**Protein content of visceral white adipose tissue from male C57BL/6 mice on a control diet (rows 1–348 of 4872)**

Visceral white fat was taken from male C57BL/6 mice kept on a low-fat (10% of calories) control diet. The tissue was homogenised in saline, and the soluble proteins were precipitated and digested for data-independent acquisition mass spectrometry. These mice served as the reference group in a study of how fat tissue responds to a high-fat diet.

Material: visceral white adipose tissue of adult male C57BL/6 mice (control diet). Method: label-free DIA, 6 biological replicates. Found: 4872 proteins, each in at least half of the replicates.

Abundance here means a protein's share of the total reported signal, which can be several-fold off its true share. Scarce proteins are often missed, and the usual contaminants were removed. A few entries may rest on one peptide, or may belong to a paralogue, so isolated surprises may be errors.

1. Hba – Hemoglobin subunit alpha: 3.9%
2. Ca3 – Carbonic anhydrase 3: 2.9%
3. Hbb-b2 – Hemoglobin subunit beta-2: 2.8%
4. Fabp4 – Fatty acid-binding protein, adipocyte: 2.3%
5. Alb – Albumin: 1.7%
6. Vim – Vimentin: 1.2%
7. Lgals1 – Galectin-1: 1%
8. Ldha – L-lactate dehydrogenase A chain: 0.79%
9. Tf – Serotransferrin: 0.77%
10. Cd36 – Platelet glycoprotein 4: 0.72%
11. Ehd2 – EH domain-containing protein 2: 0.65%
12. Atp5f1a – ATP synthase F(1) complex subunit alpha, mitochondrial: 0.61%
13. Mdh1 – Malate dehydrogenase, cytoplasmic: 0.59%
14. Anxa2 – Annexin A2: 0.58%
15. Apoa1 – Apolipoprotein A-I: 0.58%
16. Fasn – Fatty acid synthase: 0.54%
17. Aoc3 – Amine oxidase [copper-containing] 3: 0.54%
18. Col1a2 – Collagen alpha-2(I) chain: 0.54%
19. Sod1 – Superoxide dismutase [Cu-Zn]: 0.53%
20. Hbb-b1 – Hemoglobin subunit beta-1: 0.51%
21. Tubb4b – Tubulin beta-4B chain: 0.5%
22. Prdx1 – Peroxiredoxin-1: 0.5%
23. Pc – Pyruvate carboxylase, mitochondrial: 0.49%
24. Ces1d – Carboxylesterase 1D: 0.49%
25. Adipoq – Adiponectin: 0.48%
26. Aldh2 – Aldehyde dehydrogenase, mitochondrial: 0.47%
27. Hspa8 – Heat shock cognate 71 kDa protein: 0.47%
28. Atp5f1b – ATP synthase F(1) complex catalytic subunit beta, mitochondrial: 0.46%
29. Gapdh – Glyceraldehyde-3-phosphate dehydrogenase: 0.46%
30. Tuba1c – Tubulin alpha-1C chain: 0.45%
31. Cavin1 – Caveolae-associated protein 1: 0.45%
32. H4c1 – Histone H4: 0.42%
33. Hpx – Hemopexin: 0.41%
34. Idh1 – Isocitrate dehydrogenase [NADP] cytoplasmic: 0.41%
35. Tns3 – Tensin-3: 0.4%
36. Plin1 – Perilipin-1: 0.4%
37. Ttr – Transthyretin: 0.38%
38. H2ac20/Hist2h2aa1 – Histone H2A type 2-C: 0.37%
39. Anxa5 – Annexin A5: 0.36%
40. Phgdh – D-3-phosphoglycerate dehydrogenase: 0.33%
41. Ehd1 – EH domain-containing protein 1: 0.31%
42. Hspa1a – Heat shock 70 kDa protein 1A: 0.31%
43. Gstm2 – Glutathione S-transferase Mu 2: 0.31%
44. Prdx6 – Peroxiredoxin-6: 0.3%
45. Myo1c – Unconventional myosin-Ic: 0.3%
46. Serpina1d – Alpha-1-antitrypsin 1-4: 0.3%
47. Pkm – Pyruvate kinase PKM: 0.29%
48. Anxa6 – Annexin A6: 0.28%
49. Hsp90ab1 – Heat shock protein HSP 90-beta: 0.27%
50. Gpx1 – Glutathione peroxidase 1: 0.26%
51. Acsl5 – Long-chain-fatty-acid--CoA ligase 5: 0.26%
52. Serpina1a – Alpha-1-antitrypsin 1-1: 0.26%
53. H2bc7/H2bc14/H2bc3/… – Histone H2B type 1-F/J/L: 0.26%
54. Cyb5a – Cytochrome b5: 0.25%
55. Pzp – Pregnancy zone protein: 0.25%
56. Ppia – Peptidyl-prolyl cis-trans isomerase A: 0.25%
57. Etfb – Electron transfer flavoprotein subunit beta: 0.25%
58. Actb – Actin, cytoplasmic 1: 0.24%
59. H1-2 – Histone H1.2: 0.24%
60. Lum – Lumican: 0.24%
61. Lipe – Hormone-sensitive lipase: 0.23%
62. Pgd – 6-phosphogluconate dehydrogenase, decarboxylating: 0.23%
63. Ripor2 – Rho family-interacting cell polarization regulator 2: 0.23%
64. H3c2 – Histone H3.2: 0.22%
65. Tkt – Transketolase: 0.21%
66. Slc25a5 – ADP/ATP translocase 2: 0.21%
67. Prdx2 – Peroxiredoxin-2: 0.21%
68. Eef2 – Elongation factor 2: 0.21%
69. Ywhag – 14-3-3 protein gamma: 0.21%
70. Mdh2 – Malate dehydrogenase, mitochondrial: 0.2%
71. Hspa5 – Endoplasmic reticulum chaperone BiP: 0.19%
72. Carmil1 – F-actin-uncapping protein LRRC16A: 0.19%
73. Hspa2 – Heat shock-related 70 kDa protein 2: 0.19%
74. Loxhd1 – Lipoxygenase homology domain-containing protein 1: 0.19%
75. Gstm1 – Glutathione S-transferase Mu 1: 0.19%
76. Pdia3 – Protein disulfide-isomerase A3: 0.19%
77. Mug1 – Murinoglobulin-1: 0.18%
78. Col6a2 – Collagen alpha-2(VI) chain: 0.18%
79. Cavin2 – Caveolae-associated protein 2: 0.18%
80. Por – NADPH--cytochrome P450 reductase: 0.18%
81. Abhd5 – 1-acylglycerol-3-phosphate O-acyltransferase ABHD5: 0.18%
82. Pfn1 – Profilin-1: 0.17%
83. Nme2 – Nucleoside diphosphate kinase B: 0.17%
84. Hadh – Hydroxyacyl-coenzyme A dehydrogenase, mitochondrial: 0.17%
85. Pgm1 – Phosphoglucomutase-1: 0.17%
86. Glul – Glutamine synthetase: 0.17%
87. Eef1a1 – Elongation factor 1-alpha 1: 0.16%
88. Acly – ATP-citrate synthase: 0.16%
89. Cs – Citrate synthase, mitochondrial: 0.16%
90. Scp2 – Sterol carrier protein 2: 0.16%
91. Nid1 – Nidogen-1: 0.16%
92. Selenbp1 – Methanethiol oxidase: 0.16%
93. Gpd1 – Glycerol-3-phosphate dehydrogenase [NAD(+)], cytoplasmic: 0.16%
94. Apoa2 – Apolipoprotein A-II: 0.16%
95. Mcam – Cell surface glycoprotein MUC18: 0.15%
96. Eno1 – Alpha-enolase: 0.15%
97. G6pdx – Glucose-6-phosphate 1-dehydrogenase X: 0.15%
98. Dcn – Decorin: 0.15%
99. Rps27a – Ubiquitin-ribosomal protein eS31 fusion protein: 0.15%
100. Me1 – NADP-dependent malic enzyme: 0.15%
101. Aco2 – Aconitate hydratase, mitochondrial: 0.15%
102. Esyt1 – Extended synaptotagmin-1: 0.15%
103. Fabp5 – Fatty acid-binding protein 5: 0.14%
104. Acadm – Medium-chain specific acyl-CoA dehydrogenase, mitochondrial: 0.14%
105. Aldh6a1 – Methylmalonate-semialdehyde/malonate-semialdehyde dehydrogenase [acylating], mitochondrial: 0.14%
106. Vcp – Transitional endoplasmic reticulum ATPase: 0.14%
107. Gosr1 – Golgi SNAP receptor complex member 1: 0.13%
108. Slc25a4 – ADP/ATP translocase 1: 0.13%
109. Hspa9 – Stress-70 protein, mitochondrial: 0.13%
110. Hadhb – Trifunctional enzyme subunit beta, mitochondrial: 0.13%
111. Ncaph – Condensin complex subunit 2: 0.13%
112. Actn1 – Alpha-actinin-1: 0.13%
113. Fbn1 – Fibrillin-1: 0.13%
114. Trappc10 – Trafficking protein particle complex subunit 10: 0.13%
115. Igsf10 – Immunoglobulin superfamily member 10: 0.13%
116. Cyp2e1 – Cytochrome P450 2E1: 0.13%
117. Cltc – Clathrin heavy chain 1: 0.13%
118. Serpinh1 – Serpin H1: 0.13%
119. Hsd17b4 – Peroxisomal multifunctional enzyme type 2: 0.12%
120. Ephx2 – Bifunctional epoxide hydrolase 2: 0.12%
121. Acaca – Acetyl-CoA carboxylase 1: 0.12%
122. Akr1b1 – Aldo-keto reductase family 1 member B1: 0.12%
123. Tpi1 – Triosephosphate isomerase: 0.12%
124. Tuba3a – Tubulin alpha-3 chain: 0.12%
125. Hsp90b1 – Endoplasmin: 0.12%
126. Idh3a – Isocitrate dehydrogenase [NAD] subunit alpha, mitochondrial: 0.12%
127. Anapc2 – Anaphase-promoting complex subunit 2: 0.12%
128. Lamb1 – Laminin subunit beta-1: 0.12%
129. Hspb1 – Heat shock protein beta-1: 0.12%
130. Nid2 – Nidogen-2: 0.11%
131. Slc25a3 – Solute carrier family 25 member 3: 0.11%
132. Prelp – Prolargin: 0.11%
133. Rras – Ras-related protein R-Ras: 0.11%
134. Asap2 – Arf-GAP with SH3 domain, ANK repeat and PH domain-containing protein 2: 0.11%
135. Tubb2b – Tubulin beta-2B chain: 0.11%
136. Col6a1 – Collagen alpha-1(VI) chain: 0.11%
137. Slc1a5 – Neutral amino acid transporter B(0): 0.11%
138. Sptan1 – Spectrin alpha chain, non-erythrocytic 1: 0.11%
139. Acaa2 – 3-ketoacyl-CoA thiolase, mitochondrial: 0.11%
140. Eif4a1 – Eukaryotic initiation factor 4A-I: 0.11%
141. Calr – Calreticulin: 0.11%
142. Plin4 – Perilipin-4: 0.1%
143. Hspg2 – Basement membrane-specific heparan sulfate proteoglycan core protein: 0.1%
144. Msn – Moesin: 0.1%
145. Txn – Thioredoxin: 0.1%
146. Adh1 – Alcohol dehydrogenase 1: 0.1%
147. Thbs4 – Thrombospondin-4: 0.1%
148. Gsn – Gelsolin: 0.1%
149. Anxa1 – Annexin A1: 0.1%
150. Aldh1a2 – Retinal dehydrogenase 2: 0.1%
151. Kng1 – Kininogen-1: 0.099%
152. Aldh1l1 – Cytosolic 10-formyltetrahydrofolate dehydrogenase: 0.098%
153. Flna – Filamin-A: 0.098%
154. Cat – Catalase: 0.098%
155. Acat1 – Acetyl-CoA acetyltransferase, mitochondrial: 0.098%
156. Col15a1 – Collagen alpha-1(XV) chain: 0.098%
157. Serpina3m – Serine protease inhibitor A3M: 0.097%
158. Ywhab – 14-3-3 protein beta/alpha: 0.097%
159. Egfr – Epidermal growth factor receptor: 0.096%
160. Ivd – Isovaleryl-CoA dehydrogenase, mitochondrial: 0.096%
161. Col16a1 – Collagen alpha-1(XVI) chain: 0.096%
162. Decr1 – 2,4-dienoyl-CoA reductase [(3E)-enoyl-CoA-producing], mitochondrial: 0.095%
163. Rac1 – Ras-related C3 botulinum toxin substrate 1: 0.095%
164. Pdia6 – Protein disulfide-isomerase A6: 0.094%
165. Ctsd – Cathepsin D: 0.094%
166. Bcat2 – Branched-chain-amino-acid aminotransferase, mitochondrial: 0.094%
167. Sptbn1 – Spectrin beta chain, non-erythrocytic 1: 0.093%
168. Serpinc1 – Antithrombin-III: 0.093%
169. P4hb – Protein disulfide-isomerase: 0.093%
170. Fah – Fumarylacetoacetase: 0.093%
171. Ogdh – 2-oxoglutarate dehydrogenase complex component E1: 0.092%
172. Acads – Short-chain specific acyl-CoA dehydrogenase, mitochondrial: 0.092%
173. Htt – Huntingtin: 0.092%
174. Acsl1 – Long-chain-fatty-acid--CoA ligase 1: 0.091%
175. Mgll – Monoglyceride lipase: 0.09%
176. Gstp1 – Glutathione S-transferase P 1: 0.09%
177. Pdha1 – Pyruvate dehydrogenase E1 component subunit alpha, somatic form, mitochondrial: 0.09%
178. Pdhb – Pyruvate dehydrogenase E1 component subunit beta, mitochondrial: 0.09%
179. Tmem43 – Transmembrane protein 43: 0.087%
180. Atp5f1d – ATP synthase F(1) complex subunit delta, mitochondrial: 0.087%
181. Atp5mf – ATP synthase F(0) complex subunit f, mitochondrial: 0.087%
182. Dlat – Dihydrolipoyllysine-residue acetyltransferase component of pyruvate dehydrogenase complex, mitochondrial: 0.086%
183. Mtco2 – Cytochrome c oxidase subunit 2: 0.085%
184. Vcl – Vinculin: 0.085%
185. Ndufs1 – NADH-ubiquinone oxidoreductase 75 kDa subunit, mitochondrial: 0.084%
186. Pygb – Glycogen phosphorylase, brain form: 0.084%
187. Ak2 – Adenylate kinase 2, mitochondrial: 0.084%
188. Ppa1 – Inorganic pyrophosphatase: 0.084%
189. Hadha – Trifunctional enzyme subunit alpha, mitochondrial: 0.084%
190. Ube2v2 – Ubiquitin-conjugating enzyme E2 variant 2: 0.084%
191. Col4a1 – Collagen alpha-1(IV) chain: 0.083%
192. Hnrnpa2b1 – Heterogeneous nuclear ribonucleoproteins A2/B1: 0.083%
193. H6pd – GDH/6PGL endoplasmic bifunctional protein: 0.082%
194. Itpk1 – Inositol-tetrakisphosphate 1-kinase: 0.082%, found in 5 of 6
195. C3 – Complement C3: 0.081%
196. Rpsa – Small ribosomal subunit protein uS2: 0.081%
197. Cndp2 – Cytosolic non-specific dipeptidase: 0.081%
198. Dpysl2 – Dihydropyrimidinase-related protein 2: 0.081%
199. Gsta3 – Glutathione S-transferase A3: 0.08%
200. Steap4 – Metalloreductase STEAP4: 0.08%
201. Prdx5 – Peroxiredoxin-5, mitochondrial: 0.08%
202. Ftl1 – Ferritin light chain 1: 0.079%
203. Pgk1 – Phosphoglycerate kinase 1: 0.079%
204. Apmap – Adipocyte plasma membrane-associated protein: 0.079%
205. Pygm – Glycogen phosphorylase, muscle form: 0.078%
206. Serpina1e – Alpha-1-antitrypsin 1-5: 0.078%
207. Eef1g – Elongation factor 1-gamma: 0.078%
208. Myh9 – Myosin-9: 0.078%
209. Sncg – Gamma-synuclein: 0.077%
210. Aqp1 – Aquaporin-1: 0.077%
211. Park7 – Parkinson disease protein 7 homolog: 0.077%
212. Aacs – Acetoacetyl-CoA synthetase: 0.077%
213. Gpi – Glucose-6-phosphate isomerase: 0.076%
214. Ywhaz – 14-3-3 protein zeta/delta: 0.075%
215. Lamc1 – Laminin subunit gamma-1: 0.075%
216. Arhgdia – Rho GDP-dissociation inhibitor 1: 0.075%
217. Hspd1 – 60 kDa heat shock protein, mitochondrial: 0.075%
218. Mtarc2 – Mitochondrial amidoxime reducing component 2: 0.075%
219. Hspe1 – 10 kDa heat shock protein, mitochondrial: 0.075%
220. Psat1 – Phosphoserine aminotransferase: 0.074%
221. Serpina3k – Serine protease inhibitor A3K: 0.074%
222. Pon3 – Serum paraoxonase/lactonase 3: 0.074%
223. Ywhaq – 14-3-3 protein theta: 0.073%
224. Abhd14b – Putative protein-lysine deacylase ABHD14B: 0.072%
225. Rad50 – DNA repair protein RAD50: 0.072%, found in 5 of 6
226. Noct – Nocturnin: 0.072%, found in 5 of 6
227. Csad – Cysteine sulfinic acid decarboxylase: 0.072%
228. Fgb – Fibrinogen beta chain: 0.071%
229. Fgg – Fibrinogen gamma chain: 0.071%
230. Serpina1b – Alpha-1-antitrypsin 1-2: 0.071%
231. Acaa1a – 3-ketoacyl-CoA thiolase A, peroxisomal: 0.071%
232. Pgam1 – Phosphoglycerate mutase 1: 0.071%
233. Ube2n – Ubiquitin-conjugating enzyme E2 N: 0.07%
234. Cyb5r3 – NADH-cytochrome b5 reductase 3: 0.07%
235. Rbbp5 – Retinoblastoma-binding protein 5: 0.07%
236. H1-4 – Histone H1.4: 0.07%
237. Calm1/Calm2/Calm3 – Calmodulin-1: 0.069%
238. Tln1 – Talin-1: 0.069%
239. Ca2 – Carbonic anhydrase 2: 0.069%
240. Etfa – Electron transfer flavoprotein subunit alpha, mitochondrial: 0.069%
241. Apoe – Apolipoprotein E: 0.069%
242. Cfl1 – Cofilin-1: 0.068%
243. Echdc1 – Ethylmalonyl-CoA decarboxylase: 0.068%
244. Taldo1 – Transaldolase: 0.068%
245. Pccb – Propionyl-CoA carboxylase beta chain, mitochondrial: 0.068%
246. Myl6 – Myosin light polypeptide 6: 0.067%
247. Vdac2 – Non-selective voltage-gated ion channel VDAC2: 0.067%
248. Fga – Fibrinogen alpha chain: 0.067%
249. Gpx4 – Phospholipid hydroperoxide glutathione peroxidase GPX4: 0.067%
250. Aldoa – Fructose-bisphosphate aldolase A: 0.066%
251. Myh10 – Myosin-10: 0.066%
252. Rpn1 – Dolichyl-diphosphooligosaccharide--protein glycosyltransferase subunit 1: 0.066%
253. Aldoc – Fructose-bisphosphate aldolase C: 0.066%
254. Cycs – Cytochrome c, somatic: 0.066%
255. H1-1 – Histone H1.1: 0.066%
256. Chpt1 – Cholinephosphotransferase 1: 0.066%
257. Capza2 – F-actin-capping protein subunit alpha-2: 0.065%
258. Wdr1 – WD repeat-containing protein 1: 0.065%
259. Cox4i1 – Cytochrome c oxidase subunit 4 isoform 1, mitochondrial: 0.065%
260. Ahcy – Adenosylhomocysteinase: 0.064%
261. Svs4 – Seminal vesicle secretory protein 4: 0.064%, found in 5 of 6
262. Apoa4 – Apolipoprotein A-IV: 0.063%
263. Ercc6l2 – DNA excision repair protein ERCC-6-like 2: 0.063%
264. Hsp90aa1 – Heat shock protein HSP 90-alpha: 0.063%
265. Actg1 – Actin, cytoplasmic 2: 0.063%
266. Ube2i – SUMO-conjugating enzyme UBC9: 0.062%
267. Prdx3 – Thioredoxin-dependent peroxide reductase, mitochondrial: 0.062%
268. Hsd17b10 – 3-hydroxyacyl-CoA dehydrogenase type-2: 0.062%
269. Rack1 – Small ribosomal subunit protein RACK1: 0.061%
270. Ppp2ca – Serine/threonine-protein phosphatase 2A catalytic subunit alpha isoform: 0.061%
271. Gda – Guanine deaminase: 0.061%
272. Rps9 – Small ribosomal subunit protein uS4: 0.061%
273. Tmem205 – Transmembrane protein 205: 0.06%
274. Bsg – Basigin: 0.06%
275. Gpt – Alanine aminotransferase 1: 0.06%
276. Serpinb6 – Serpin B6: 0.059%
277. Xdh – Xanthine dehydrogenase/oxidase: 0.059%
278. Hnrnpk – Heterogeneous nuclear ribonucleoprotein K: 0.059%
279. Atp5f1c – ATP synthase F(1) complex subunit gamma, mitochondrial: 0.058%
280. Rplp1 – Large ribosomal subunit protein P1: 0.057%
281. Cpt2 – Carnitine O-palmitoyltransferase 2, mitochondrial: 0.057%
282. Cct3 – T-complex protein 1 subunit gamma: 0.057%
283. Rps3 – Small ribosomal subunit protein uS3: 0.057%
284. Gdi2 – Rab GDP dissociation inhibitor beta: 0.057%
285. Agpat2 – 1-acyl-sn-glycerol-3-phosphate acyltransferase beta: 0.057%
286. Arf3/Arf1 – ADP-ribosylation factor 3: 0.056%
287. Lcp1 – Plastin-2: 0.055%
288. Capn2 – Calpain-2 catalytic subunit: 0.055%
289. Slc4a1 – Band 3 anion transport protein: 0.055%
290. Slc25a1 – Tricarboxylate transport protein, mitochondrial: 0.055%
291. Acadl – Long-chain specific acyl-CoA dehydrogenase, mitochondrial: 0.055%
292. Zc3h14 – Zinc finger CCCH domain-containing protein 14: 0.055%, found in 5 of 6
293. Ehd4 – EH domain-containing protein 4: 0.055%
294. Sod2 – Superoxide dismutase [Mn], mitochondrial: 0.054%
295. Psma4 – Proteasome subunit alpha type-4: 0.054%
296. Ppib – Peptidyl-prolyl cis-trans isomerase B: 0.054%
297. Slc27a1 – Long-chain fatty acid transport protein 1: 0.054%
298. Ndufa4 – Cytochrome c oxidase subunit NDUFA4: 0.053%
299. Sypl1 – Synaptophysin-like protein 1: 0.053%
300. Cox5a – Cytochrome c oxidase subunit 5A, mitochondrial: 0.053%
301. Dpt – Dermatopontin: 0.053%
302. Glud1 – Glutamate dehydrogenase 1, mitochondrial: 0.053%
303. Rhoc – Rho-related GTP-binding protein RhoC: 0.053%
304. Rab10 – Ras-related protein Rab-10: 0.053%
305. Ighm – Immunoglobulin heavy constant mu: 0.052%
306. Hrg – Histidine-rich glycoprotein: 0.052%
307. Echs1 – Enoyl-CoA hydratase, mitochondrial: 0.051%
308. Anxa3 – Annexin A3: 0.051%
309. Cdc42 – Cell division control protein 42 homolog: 0.051%
310. Rab1a – Ras-related protein Rab-1A: 0.051%
311. Atrn – Attractin: 0.051%
312. P03987 – Ig gamma-3 chain C region: 0.05%
313. Iffo1 – Non-homologous end joining factor IFFO1: 0.05%
314. Vps35 – Vacuolar protein sorting-associated protein 35: 0.05%
315. Idh2 – Isocitrate dehydrogenase [NADP], mitochondrial: 0.05%
316. Acadvl – Very long-chain specific acyl-CoA dehydrogenase, mitochondrial: 0.05%
317. Gstz1 – Maleylacetoacetate isomerase: 0.05%
318. Bgn – Biglycan: 0.049%
319. Apoh – Beta-2-glycoprotein 1: 0.049%
320. Dld – Dihydrolipoyl dehydrogenase, mitochondrial: 0.049%
321. Ube2l3 – Ubiquitin-conjugating enzyme E2 L3: 0.049%
322. Mrpl10 – Large ribosomal subunit protein uL10m: 0.049%, found in 4 of 6
323. Abcd2 – ATP-binding cassette sub-family D member 2: 0.049%
324. Sdhb – Succinate dehydrogenase [ubiquinone] iron-sulfur subunit, mitochondrial: 0.049%
325. Rab11b – Ras-related protein Rab-11B: 0.049%
326. Ganab – Neutral alpha-glucosidase AB: 0.049%
327. Clta – Clathrin light chain A: 0.048%
328. Npc2 – NPC intracellular cholesterol transporter 2: 0.048%
329. B2m – Beta-2-microglobulin: 0.048%
330. H2-K1 – H-2 class I histocompatibility antigen, K-B alpha chain: 0.048%
331. Vipas39 – Spermatogenesis-defective protein 39 homolog: 0.048%
332. Rpl6 – Large ribosomal subunit protein eL6: 0.048%
333. Mif – Macrophage migration inhibitory factor: 0.048%
334. Mup18/Mup6/Mup11 – Major urinary protein 18: 0.048%
335. Rps26 – Small ribosomal subunit protein eS26: 0.047%
336. Rpl14 – Large ribosomal subunit protein eL14: 0.047%
337. Tars2 – Threonine--tRNA ligase, mitochondrial: 0.047%
338. Rassf2 – Ras association domain-containing protein 2: 0.047%
339. Rnh1 – Ribonuclease inhibitor: 0.047%
340. Sorbs1 – Sorbin and SH3 domain-containing protein 1: 0.047%
341. Eci1 – Enoyl-CoA delta isomerase 1, mitochondrial: 0.047%
342. Uqcrc1 – Cytochrome b-c1 complex subunit 1, mitochondrial: 0.047%
343. Cavin3 – Caveolae-associated protein 3: 0.047%
344. Rpl27a – Large ribosomal subunit protein uL15: 0.046%
345. Hnrnph1 – Heterogeneous nuclear ribonucleoprotein H: 0.046%
346. Mthfd1 – C-1-tetrahydrofolate synthase, cytoplasmic: 0.046%
347. Pebp1 – Phosphatidylethanolamine-binding protein 1: 0.046%
348. Glo1 – Lactoylglutathione lyase: 0.046%

Adipocyte proteins such as Fabp4, carbonic anhydrase 3, Cd36, fatty acid synthase, adiponectin and perilipin-1 rank high. Hemoglobin, albumin, transferrin and hemopexin are also near the top, reflecting blood and plasma retained in this well-vascularised tissue. Because only the saline-soluble fraction was analysed, insoluble structural and membrane proteins are likely under-represented.